## Plasmodium falciparum PF3D7_1237100 Uncharacterized protein

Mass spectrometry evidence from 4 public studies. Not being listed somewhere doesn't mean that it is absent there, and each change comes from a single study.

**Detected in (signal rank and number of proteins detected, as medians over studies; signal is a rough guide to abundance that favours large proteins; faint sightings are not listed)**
* asexual blood stage (Plasmodium falciparum with Homo sapiens) [rank 2100 of 5900 (1 study)]
* gametocytes [rank 2000 of 4300 (1 study)]
* cultured cells [rank 2000 of 3800 (2 studies, 1700 to 2400)]
* cultured cells (Plasmodium falciparum with Homo sapiens) [rank 1700 of 2600 (1 study)]

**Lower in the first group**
* GID1 knockout vs wild type — Plasmodium falciparum parasites in cultured human red blood cells, whole cell lysate — 1.6-fold (n=5)
* GID2 knockout vs wild type — Plasmodium falciparum parasites in cultured human red blood cells, whole cell lysate — 1.6-fold (n=5)